Title: Bile acids in mouse jejunum after cefoperazone versus vehicle

The study sampled the jejunum of mice given cefoperazone, a broad-spectrum antibiotic that depletes gut bacteria, or vehicle, and measured bile acids by targeted LC-MS/MS. In mice, the main primary bile acids are cholic acid, chenodeoxycholic acid and the muricholic acids, mostly linked to taurine. Bacterial enzymes remove this conjugate and generate secondary bile acids.

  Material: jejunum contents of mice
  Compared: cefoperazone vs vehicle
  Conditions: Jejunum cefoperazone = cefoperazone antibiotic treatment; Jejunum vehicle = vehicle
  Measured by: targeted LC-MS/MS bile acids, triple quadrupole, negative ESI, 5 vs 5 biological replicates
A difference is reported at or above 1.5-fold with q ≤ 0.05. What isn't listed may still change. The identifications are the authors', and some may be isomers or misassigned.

Of 17 compounds compared, 2 were higher and 12 lower in “Jejunum cefoperazone” than in “Jejunum vehicle”.

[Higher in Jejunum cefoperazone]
{"compound": "Glycohyodeoxycholic acid or Glycoursodeoxycholic acid", "fold": "2.7x", "replicates agreeing": "5/5"}
{"compound": "Taurochenodeoxycholic acid", "fold": "2.1x", "replicates agreeing": "5/5"}

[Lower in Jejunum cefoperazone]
{"name": "Taurodeoxycholic acid", "fold": "300x", "replicates agreeing": "5/5"}
{"name": "Hyocholic acid", "fold": "270x", "replicates agreeing": "5/5"}
{"name": "beta-Muricholic acid", "fold": "250x", "replicates agreeing": "5/5"}
{"name": "Omega-muricholic acid", "fold": "200x", "replicates agreeing": "5/5"}
{"name": "alpha-Muricholic acid", "fold": "63x", "replicates agreeing": "5/5"}
{"name": "Hyodeoxycholic acid", "fold": "30x", "replicates agreeing": "4/4"}
{"name": "Chenodeoxycholic acid", "fold": "13x", "replicates agreeing": "5/5"}
{"name": "Cholic acid", "fold": "9x", "replicates agreeing": "5/5"}
{"name": "Glycodeoxycholic acid", "fold": "4.2x", "replicates agreeing": "5/5"}
{"name": "Taurolithocholic acid", "fold": "2.7x", "replicates agreeing": "5/5"}
{"name": "Lithocholic acid", "fold": "1.7x", "replicates agreeing": "5/5"}

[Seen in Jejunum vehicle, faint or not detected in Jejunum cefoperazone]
{"name": "Deoxycholic acid", "replicates detected": "4/5"}

Taurodeoxycholic acid, hyocholic acid and the alpha-, beta- and omega-muricholic acids are all far lower after cefoperazone. Deoxycholic acid was not detected after treatment. Taurochenodeoxycholic acid and a glycine-conjugated hyodeoxycholic or ursodeoxycholic acid, which are not resolved from each other, are modestly higher.